Homo sapiens CD96, T-cell surface protein tactile

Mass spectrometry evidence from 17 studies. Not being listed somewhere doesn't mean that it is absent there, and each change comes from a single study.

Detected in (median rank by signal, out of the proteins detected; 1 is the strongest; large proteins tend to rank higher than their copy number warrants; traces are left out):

- A375R cells; rank 2500 of 5600 (1 study)
- T cells; rank 2800 of 5100 (1 study)
- KG-1a cells; rank 3300 of 6000 (1 study)
- SEM cells; rank 4100 of 8100 (1 study)
- A375 cells; rank 3700 of 6200 (1 study)
- TEX cells; rank 4200 of 6800 (1 study)
- CD4+ T cells; rank 4500 of 7700 (2 studies, 4400 to 4700)
- MD55A3 cells; rank 5200 of 7700 (1 study)
- JJN-3 cells; rank 5600 of 8400 (1 study)

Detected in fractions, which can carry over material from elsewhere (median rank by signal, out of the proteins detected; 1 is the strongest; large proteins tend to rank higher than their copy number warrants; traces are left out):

- SEM cells, cell surface; rank 170 of 2400 (1 study)
- BEL-1 cells, cell surface; rank 320 of 2300 (1 study)
- RS4;11 cells, cell surface; rank 470 of 2600 (1 study)
- BV-173 cells, cell surface; rank 500 of 2500 (1 study)
- plasma cells, cell surface; rank 880 of 3500 (1 study)

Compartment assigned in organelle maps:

- nucleus (UniProt gives membrane); NCI-H1975 cells

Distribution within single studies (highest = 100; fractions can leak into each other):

- SEM cells cell surface 100, BEL-1 cells cell surface 34, BV-173 cells cell surface 18, RS4;11 cells cell surface 14, down to KOPN-8 cells cell surface 1
- TALL-104 cells 100, P12-ICHIKAWA cells 78, 697 cells 62, CCRF-HSB-2 cells 61, down to HPB-ALL cells 8

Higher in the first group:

- BRAF-inhibitor-resistant human A375R melanoma cells selected with PLX4032 vs human A375 melanoma cells; BRAF-inhibitor-resistant A375R vs parental A375, both DMSO-treated: 2.3× (n=4)
- human SU-DHL-6 diffuse large B cell lymphoma cells; DOT1L inhibitor plus EZH2 inhibitor vs DMSO: quantified only in Combination (n=4)

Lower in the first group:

- BRAF-inhibitor-resistant human A375R melanoma cells selected with PLX4032; CR-1-31-B (10 nM, 36 h) vs DMSO: 2.1× (n=4)
- IL-2 expanded human MAIT cells isolated from blood and cultured; stimulation (anti-CD3/CD28, IL-12, IL-18, 18 h) vs IL-2 only: 2.2× (n=4)

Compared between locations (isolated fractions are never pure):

- Homo sapiens CD4+ T cells; membrane/organelle fraction vs cytosol, resting cells: 2.8× higher (n=3)
- Homo sapiens cell surface; RS4;11 B-ALL cells vs EBV B lymphoblastoid cells: quantified only in RS4;11 (n=3)